Protein SPMIP7 (SPMIP7), Homo sapiens

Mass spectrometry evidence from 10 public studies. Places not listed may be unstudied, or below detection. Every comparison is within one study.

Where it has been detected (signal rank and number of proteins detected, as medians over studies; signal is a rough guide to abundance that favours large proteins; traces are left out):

maternal-fetal contact region	rank 78 of 1200 (1 study)
embryo	rank 200 of 1200 (1 study)
endometrial organoids	rank 260 of 1100 (1 study)
intestinal organoid monolayers	rank 1500 of 6300 (1 study)
intestinal organoid monolayers (Homo sapiens with microbial community)	rank 1600 of 6300 (1 study)
sperm	rank 1100 of 3300 (8 studies, middle half 1000 to 1200)